Title: HP1BP3 – Heterochromatin protein 1-binding protein 3, Equus caballus [A0A9L0SJG6]

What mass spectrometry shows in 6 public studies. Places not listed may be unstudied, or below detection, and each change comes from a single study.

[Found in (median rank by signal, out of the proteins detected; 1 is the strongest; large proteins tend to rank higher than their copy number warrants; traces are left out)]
• endometrium [#110 of 2000 (1 study)]
• articular cartilage [#140 of 3000 (1 study)]
• superficial digital flexor tendon [#560 of 4600 (1 study)]
• right ventricle [#760 of 4600 (1 study)]
• left atrium [#780 of 4500 (1 study)]
• right atrium [#810 of 4800 (1 study)]
• left ventricle [#810 of 4500 (1 study)]
• dental pulp [#380 of 880 (1 study)]
• common digital extensor tendon [#870 of 3800 (1 study)]
• deep digital flexor tendon [#1000 of 3900 (1 study)]
• myofibroblasts [#950 of 3200 (1 study)]

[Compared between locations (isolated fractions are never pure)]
• superficial digital flexor tendon vs common digital extensor tendon — Equus caballus — 1.8× higher (n=19)